**Rattus norvegicus Mia2 MIA SH3 domain ER export factor 2**

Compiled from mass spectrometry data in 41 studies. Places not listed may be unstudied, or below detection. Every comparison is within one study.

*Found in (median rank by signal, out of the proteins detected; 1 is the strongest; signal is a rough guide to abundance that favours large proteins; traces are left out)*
neurointermediate lobe of pituitary  rank 1000 of 7400 (2 studies, 610 to 1500)
heart primordium  rank 1400 of 7200 (1 study)
liver  rank 1300 of 3700 (7 studies, 560 to 1700)
heart  rank 1500 of 4600 (5 studies, 950 to 3200)
primitive heart tube  rank 1800 of 7100 (1 study)
NR8383 cells  rank 2000 of 6000 (1 study)
hippocampus  rank 2300 of 8000 (3 studies, 2100 to 4400)
submandibular gland  rank 1900 of 4700 (1 study)
kidney  rank 2400 of 7300 (3 studies, 2300 to 2800)
INS-1E cells  rank 2200 of 6300 (2 studies, 1500 to 2900)
spinal cord  rank 2300 of 6900 (2 studies, 250 to 4400)
left atrium  rank 2300 of 5600 (1 study)
right atrium  rank 2400 of 5700 (1 study)
atrial cardiomyocytes  rank 2200 of 4400 (1 study)
left ventricle  rank 2400 of 5400 (1 study)
right ventricle  rank 2500 of 5300 (1 study)
cardiomyocytes  rank 2200 of 4000 (1 study)
kidney tubules  rank 2700 of 5900 (1 study)
spermatocytes  rank 2400 of 4300 (1 study)
heart left ventricle  rank 2100 of 3300 (2 studies, 2100 to 2200)
bone marrow mesenchymal stromal cells  rank 3300 of 7300 (1 study)
INS-1 cells  rank 2900 of 5000 (1 study)
Sertoli cells  rank 2700 of 4400 (1 study)
cortical neurons  rank 2900 of 4700 (1 study)
spermatids  rank 2900 of 4200 (1 study)
glomerulus  rank 3600 of 6200 (1 study)
testis  rank 3500 of 5600 (1 study)
frontal cortex  rank 3900 of 6700 (1 study)
cultured neuronal cells  rank 4000 of 6300 (1 study)

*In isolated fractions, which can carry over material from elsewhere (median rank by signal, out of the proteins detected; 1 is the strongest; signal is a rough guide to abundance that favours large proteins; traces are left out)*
liver, microsomes  rank 940 of 5400 (1 study)
INS-1E cells, membranes  rank 1600 of 9300 (1 study)

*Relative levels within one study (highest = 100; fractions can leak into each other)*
kidney 100, skeletal muscle 64, testis 54, lung 45
fractions of INS-1E cells: membranes 100, whole 49, nucleus 19

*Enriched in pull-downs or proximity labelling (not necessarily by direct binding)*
UV crosslinking vs no UV, after pacSph labelling [streptavidin pull-downs of pacSph-labelled sphingolipid-protein complexes from Sgpl1-knockout rat Ins1E cells]: 5.9× (n=4, technical repeats)

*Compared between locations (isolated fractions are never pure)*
membrane fraction vs total lysate [Rattus norvegicus INS-1E cells]: 1.7× higher (n=3)
nucleus vs total lysate [Rattus norvegicus INS-1E cells]: 2.7× lower (n=3)
lung vs kidney [Rattus norvegicus]: 2.3× lower (n=4)
testis vs kidney [Rattus norvegicus]: 1.8× lower (n=4)

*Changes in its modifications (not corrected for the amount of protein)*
S514 phosphorylation (A0A0G2KA58): cyclosporine A (3 days) vs saline vehicle [kidney of Wistar rats]: 3.6× higher (n=4)
S514 phosphorylation (A0A0G2KA58): cyclosporine A (3 weeks) vs saline vehicle [kidney of Wistar rats]: 2.6× higher (n=4)
S533 phosphorylation (A0A0G2KA58): cyclosporine A (3 days) vs saline vehicle [kidney of Wistar rats]: 1.5× lower (n=4)
S543 phosphorylation (D3ZHI1): tacrolimus vs DMSO/PEG vehicle [kidney of Wistar rats]: 2.8× higher (n=5)
S545 phosphorylation (A0A0G2KA58): cyclosporine A (3 days) vs saline vehicle [kidney of Wistar rats]: 10× higher (n=4)
S545 phosphorylation (A0A0G2KA58): cyclosporine A (3 weeks) vs saline vehicle [kidney of Wistar rats]: 4.3× higher (n=4)
S649 phosphorylation (D3ZVL1): hyperosmotic stress vs untreated [differentiated rat L6 myotubes]: 2.1× higher (n=3)